**Glycerol**

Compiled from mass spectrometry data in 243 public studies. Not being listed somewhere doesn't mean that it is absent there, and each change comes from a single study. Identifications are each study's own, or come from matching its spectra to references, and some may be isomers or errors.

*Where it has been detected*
- blood plasma (Homo sapiens)	32 studies
- blood serum (Mus musculus)	19 studies
- liver (Mus musculus)	16 studies
- blood serum (Homo sapiens)	13 studies
- blood plasma (Mus musculus)	8 studies
- feces (Homo sapiens)	7 studies
- gastrocnemius muscle (Mus musculus)	5 studies
- heart (Mus musculus)	5 studies
- cerebrospinal fluid (Homo sapiens)	4 studies
- skeletal muscle (Bos taurus)	3 studies
- urine (Homo sapiens)	3 studies
- liver (Homo sapiens)	3 studies
- kidney (Mus musculus)	3 studies
- lung (Mus musculus)	3 studies
- cecal contents (Mus musculus)	3 studies
- heart (Rattus norvegicus)	3 studies
- liver (Rattus norvegicus)	3 studies
- blood plasma (Rattus norvegicus)	3 studies
- root (Arabidopsis thaliana)	2 studies
- uterine fluid (Bos taurus)	2 studies
- liver (Danio rerio)	2 studies
- saliva (Homo sapiens)	2 studies
- PC-3 cells (Homo sapiens)	2 studies
- MDA-MB-231 cells (Homo sapiens)	2 studies
- left ventricle (Homo sapiens)	2 studies
- cerebellum (Homo sapiens)	2 studies
- HEK293T cells (Homo sapiens)	2 studies
- leaf (Lactuca sativa)	2 studies
- brain (Mus musculus)	2 studies
- soleus muscle (Mus musculus)	2 studies
- feces (Mus musculus)	2 studies
- skeletal muscle (Mus musculus)	2 studies
- colon contents (Mus musculus)	2 studies
- hippocampus (Mus musculus)	2 studies
- hippocampus (Rattus norvegicus)	2 studies
- brain (Rattus norvegicus)	2 studies
- right ventricle (Rattus norvegicus)	2 studies
- cultured cells (Saccharomyces cerevisiae)	2 studies
- feces (microbial community with Homo sapiens)	2 studies
- edible part (Allium cepa)	1 study
- edible part (Allium sativum)	1 study
- bulb (Allium sativum)	1 study
- mature leaf (Amaranthus caudatus)	1 study
- root (Amaranthus caudatus)	1 study
- young leaf (Amaranthus caudatus)	1 study
- whole animal (Aphaenogaster picea)	1 study
- seedling (Arabidopsis thaliana)	1 study
- seedling shoots (Arabidopsis thaliana)	1 study
- inflorescence (Arabidopsis thaliana)	1 study
- leaf (Arabidopsis thaliana)	1 study
- cultured cells (Beauveria bassiana)	1 study
- edible part (Beta vulgaris)	1 study
- blood serum (Bos indicus)	1 study
- blood plasma (Bos taurus)	1 study
- cultured cells (Breviolum minutum)	1 study
- whole animal (Caenorhabditis elegans)	1 study
- L1 larva (Caenorhabditis elegans)	1 study
- cultured cells (Candida albicans)	1 study
- duodenum (Canis lupus familiaris)	1 study
- ileum (Canis lupus familiaris)	1 study
- MDCK cells (Canis lupus familiaris)	1 study
- feces (Canis lupus familiaris)	1 study
- edible part (Capsicum annuum)	1 study
- cultured cells (Chlamydomonas reinhardtii)	1 study
- root (Cynodon transvaalensis with Belonolaimus longicaudatus)	1 study
- brain (Danio rerio)	1 study
- eye (Danio rerio)	1 study
- fin (Danio rerio)	1 study
- heart (Danio rerio)	1 study
- intestine (Danio rerio)	1 study
- muscle (Danio rerio)	1 study
- blood serum (Danio rerio)	1 study
- edible part (Daucus carota)	1 study
- whole body (Drosophila melanogaster)	1 study
- head (Drosophila melanogaster)	1 study
- larva (Duponchelia fovealis)	1 study
- larva (Duponchelia fovealis with Beauveria bassiana)	1 study
- cultured cells (Escherichia coli)	1 study
- colonized wood (Exidia glandulosa with Fagus sylvatica)	1 study
- feces (Felis catus)	1 study
- edible part (Fragaria x ananassa)	1 study
- fruit (Fragaria x ananassa)	1 study
- edible part (Glycine max)	1 study
- latex (Hevea brasiliensis)	1 study
- breast (Homo sapiens)	1 study
- scalp (Homo sapiens)	1 study
- glioblastoma stem cells (Homo sapiens)	1 study
- AML cell lines (Homo sapiens)	1 study
- armpit skin surface (Homo sapiens)	1 study
- breast milk (Homo sapiens)	1 study
- blood serum (Homo sapiens with Plasmodium falciparum)	1 study
- feces (Homo sapiens with microbial community)	1 study
- fallopian tube epithelial cells (Homo sapiens)	1 study
- ovarian cancer cells (Homo sapiens)	1 study
- BIN-67 cells (Homo sapiens)	1 study
- inferior temporal gyrus (Homo sapiens)	1 study
- ICC21 cells (Homo sapiens)	1 study
- rectal tumor (Homo sapiens)	1 study
- xenograft tumor (Homo sapiens with Mus musculus)	1 study
- pulmonary artery smooth muscle cells (Homo sapiens)	1 study
- lung tumor (Homo sapiens)	1 study
- T cells (Homo sapiens)	1 study
- HEK293 cells (Homo sapiens)	1 study
- SEM cells (Homo sapiens)	1 study
- red blood cells (Homo sapiens)	1 study
- red blood cells (Homo sapiens with Babesia divergens)	1 study
- IMR-90 cells (Homo sapiens)	1 study
- clear cell renal cell carcinoma (Homo sapiens)	1 study
- kidney (Homo sapiens)	1 study
- right atrium (Homo sapiens)	1 study
- right ventricle (Homo sapiens)	1 study
- cerebral cortex (Homo sapiens)	1 study
- lymphoblastoid cell lines (Homo sapiens)	1 study
- shoot (Hordeum vulgare)	1 study
- embryo (Hordeum vulgare)	1 study
- edible part (Lactuca sativa)	1 study
- seed (Lens culinaris)	1 study
- edible part (Malus domestica)	1 study
- fruit (Malus domestica)	1 study
- pupa (Megachile rotundata)	1 study
- brain (Mesocricetus auratus)	1 study
- juvenile (Metacarcinus magister)	1 study
- cultured cells (Microchloropsis gaditana)	1 study
- blood plasma (Mirounga angustirostris)	1 study
- colonized wood (Mucidula mucida with Fagus sylvatica)	1 study
- bone marrow (Mus musculus)	1 study
- hindbrain (Mus musculus)	1 study
- heart left ventricle (Mus musculus)	1 study
- cecal contents (Mus musculus with Clostridioides difficile)	1 study
- quadriceps muscle (Mus musculus)	1 study
- blood serum (Mus musculus with Pseudomonas aeruginosa)	1 study
- C2C12 myoblasts (Mus musculus)	1 study
- bone marrow-derived macrophages (Mus musculus)	1 study
- small intestine contents (Mus musculus)	1 study
- cecal contents (Mus musculus with Clostridium sporogenes)	1 study
- feces (Mus musculus with Clostridium sporogenes)	1 study
- urine (Mus musculus)	1 study
- cecal contents (Mus musculus with Bacteroides thetaiotaomicron with Clostridium sporogenes with Escherichia coli)	1 study
- cecal contents (Mus musculus with Bacteroides thetaiotaomicron with Clostridium sporogenes with Escherichia coli with Clostridioides difficile)	1 study
- blood plasma (Mus musculus with Plasmodium chabaudi)	1 study
- cecum (Mus musculus with Escherichia coli)	1 study
- cecum (Mus musculus)	1 study
- intestinal epithelial cells (Mus musculus)	1 study
- heart ventricle (Mus musculus)	1 study
- subcutaneous adipose tissue (Mus musculus)	1 study
- alveolar macrophages (Mus musculus)	1 study
- cultured kidney cells (Mus musculus)	1 study
- brainstem (Mus musculus)	1 study
- colon mucosa (Mus musculus)	1 study
- stomach contents (Mus musculus)	1 study
- proximal small intestine contents (Mus musculus)	1 study
- mid small intestine contents (Mus musculus)	1 study
- distal small intestine contents (Mus musculus)	1 study
- extensor digitorum longus muscle (Mus musculus)	1 study
- MPNST cell lines (Mus musculus)	1 study
- cortex (Mus musculus)	1 study
- edible part (Musa acuminata)	1 study
- leaf (Nicotiana tabacum)	1 study
- leaf (Nicotiana tabacum with Cucumber mosaic virus)	1 study
- edible part (Ocimum basilicum)	1 study
- leaf (Ocimum basilicum)	1 study
- skeletal muscle (Oryctolagus cuniculus)	1 study
- caryopsis (Oryza sativa)	1 study
- grain (Oryza sativa)	1 study
- whole plant (Oryza sativa)	1 study
- rumen fluid (Ovis aries)	1 study
- leaf (Panicum maximum)	1 study
- edible part (Phaseolus vulgaris)	1 study
- fruit (Phoenix dactylifera)	1 study
- leaf (Populus tremula x Populus tremuloides)	1 study
- edible part (Prunus persica)	1 study
- acorn (Quercus ilex)	1 study
- leaf (Quercus ilex)	1 study
- root (Quercus ilex)	1 study
- duodenum (Rattus norvegicus)	1 study
- ileum (Rattus norvegicus)	1 study
- placenta (Rattus norvegicus)	1 study
- blood serum (Rattus norvegicus)	1 study
- H9c2 cells (Rattus norvegicus)	1 study
- esophageal epithelium (Rattus norvegicus)	1 study
- cultured cells (Salmonella enterica subsp. enterica serovar Typhimurium)	1 study
- edible part (Solanum lycopersicum)	1 study
- fruit (Solanum lycopersicum)	1 study
- edible part (Solanum tuberosum)	1 study
- edible part (Spinacia oleracea)	1 study
- cultured cells (Staphylococcus aureus)	1 study
- feces (Sus scrofa)	1 study
- feces (Sus scrofa with Escherichia coli)	1 study
- liver (Sus scrofa)	1 study
- cultured cells (Symbiodinium microadriaticum)	1 study
- cultured cells (Toxoplasma gondii)	1 study
- flag leaf (Triticum aestivum)	1 study
- cultured cells (Trypanosoma brucei brucei)	1 study
- seed (Vigna unguiculata)	1 study
- wine (Vitis vinifera)	1 study
- edible part (Zea mays)	1 study
- leaf (Zea mays)	1 study
- kernel (Zea mays)	1 study
- small intestine contents (microbial community with Mus musculus)	1 study
- cecal contents (microbial community with Mus musculus)	1 study
- dental plaque (microbial community with Homo sapiens)	1 study
- feces (microbial community with Canis lupus familiaris)	1 study
- cultured cells (microbial community)	1 study

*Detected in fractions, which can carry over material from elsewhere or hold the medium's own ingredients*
- HL-1 cells, culture medium (Mus musculus)	2 studies
- leaf, apoplastic fluid (Arabidopsis thaliana)	1 study
- cultured cells, culture medium (Escherichia coli)	1 study
- erythrocyte culture medium, culture medium (Homo sapiens)	1 study
- erythrocyte culture medium, culture medium (Homo sapiens with Babesia divergens)	1 study
- skeletal muscle, mitochondrial matrix (Mus musculus)	1 study
- skeletal muscle, extramitochondrial buffer (Mus musculus)	1 study
- skeletal muscle, mitochondria (Mus musculus)	1 study
- C2C12 myotubes, culture medium (Mus musculus)	1 study

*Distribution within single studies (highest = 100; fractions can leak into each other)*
- Canis lupus familiaris: duodenum 100, ileum 58, colon 3, rectum 2

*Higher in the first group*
- human BIN-67 ovarian cancer cells | glutamine deprivation (24 h) vs untreated | 2.4× (n=4)
- plasma of young adult volunteers | immediately after 90-minute run vs before run | 3.7× (n=19)
- plasma of young adult volunteers | 60 min after 90-minute run vs before run | 1.9× (n=19)
- blood plasma of adult humans | nonalcoholic fatty liver disease vs healthy control | 1.7× (n=18)
- serum of Brahman calves | 4 days after weaning vs at weaning, in calm male calves | 1.6× (n=5)
- serum of 15-month-old male mice | 4 h fast vs fed, wild type | 1.5× (n=6)
- serum of 15-month-old male mice | 4 h fast vs fed, SIRT1 overexpression | 1.8× (n=7)
- serum of male student race walkers | immediately after race walking vs before exercise | 2.5× (n=19)
- mature seeds (caryopses) of rice | cultivar Kasalath (indica) vs cultivar Nipponbare (japonica) | 4.4× (n=4)
- cultured bloodstream-form Trypanosoma brucei brucei strain 427 cells | MIPS15 (1 µM, 5 h) vs DMSO | 2.2× (n=4)
- Saccharomyces cerevisiae cells grown in YPAD medium | concanamycin A vs DMSO, wild-type | 2.6× (n=4)
- stool of people with primary Clostridioides difficile infection | week 4 vs week 1 after diagnosis | 2.2× (n=36)
- human HEK293T cells with reconstituted ChREBP-MLX | GPD1 overexpression vs GFP | 3× (n=3)
- intestinal epithelial cells from the proximal small intestine of adult Dars2 fl/fl mice | Dars2 knockout vs control, both Dars2 fl/fl mice given tamoxifen | 3.7× (n=8)
- seeds of cowpea (Vigna unguiculata) | germinated 24 h (30 °C, 6 h light, 110% water) vs soaked 5 h | 2.9× (n=3)
- seeds of cowpea (Vigna unguiculata) | 35 °C vs 25 °C germination, both dark and 80% water | 4× (n=3)
- human SEM B-ALL leukemia cells | I3IN002 vs DMSO | 2.4× (n=3)

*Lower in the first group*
- blood plasma of healthy adults with overweight or obesity | low-dose glucagon infusion 4 h vs before infusion | 1.8× (n=11)
- blood plasma of healthy adults with overweight or obesity | high-dose glucagon infusion 4 h vs before infusion | 1.6× (n=10)
- serum of male C57BL/6 STAM-model mice at 10 weeks of age | STZ plus high-fat diet (STAM) vs control at 10 weeks of age | 1.8× (n=5)
- Salmonella Typhimurium ATCC 14028 cells grown in Luria-Bertani medium | LPM virulence-inducing medium (20 h) vs LB rich medium | 4.2× (n=3)
- cells of Staphylococcus aureus hVISA strain MM66 | VISA mutant 2 vs parent strain MM66 | 1.7× (n=3)
- cells of Staphylococcus aureus hVISA strain MM66 | VISA mutant 3 vs parent strain MM66 | 11× (n=3)
- mouse Ift88-null kidney cells | Ift88 knockout vs Ift88 rescue | 2.5× (n=6)
- culture supernatant of human A+ erythrocyte cultures | Babesia divergens infection vs uninfected | 2.2× (n=4)
- gastrocnemius muscle of 4-month-old male C57BL/6J mice | 48 h fasting vs control | 1.8× (n=4)
- heart tissue of 1-year-old rats | human amylin transgenic (HIP) vs wild type | 2.1× (n=8)
- human HEK293T cells with reconstituted ChREBP-MLX | GK overexpression vs GFP | 6.3× (n=3)
- culture medium of HL-1 atrial cardiomyocyte cells transduced with MuRF1 shRNA adenovirus vs culture medium of HL-1 atrial cardiomyocyte cells transduced with scrambled shRNA adenovirus | MuRF1 shRNA vs scrambled shRNA, no stretch | 1.6× (n=6)
- leaves of in vitro cultured hybrid aspen T89 shoots | 2.0% PEG6000 vs no PEG6000 in wild type | 1.5× (n=5)
- leaves of in vitro cultured hybrid aspen T89 shoots | 2.0% PEG6000 vs no PEG6000 in AtGolS2 line 5 | 1.7× (n=5)
- liver of adult male and female C57BL/6J mice | high-fat diet with 1.5% BHA vs high-fat diet alone | 1.6× (n=14)
- primary human pulmonary artery smooth muscle cells grown in culture | idiopathic pulmonary arterial hypertension vs control | 3.1× (n=5)
- human A+ erythrocyte cultures (pellets) | Babesia divergens infection vs uninfected | 1.6× (n=5)
- shoots of Arabidopsis thaliana accession Bur-0 | nitrogen deficiency vs nitrogen sufficient, both well watered | 1.8× (n=7)
- uterine fluid of Holstein dairy cows | cows with metritis vs matched cows without metritis, on the day of metritis diagnosis | 1.8× (n=52)

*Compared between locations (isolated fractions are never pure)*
- intestinal contents of healthy adult dogs | colon vs ileum | 10× lower (n=6)
- Quercus ilex | root vs leaf | 1.7× higher (n=3)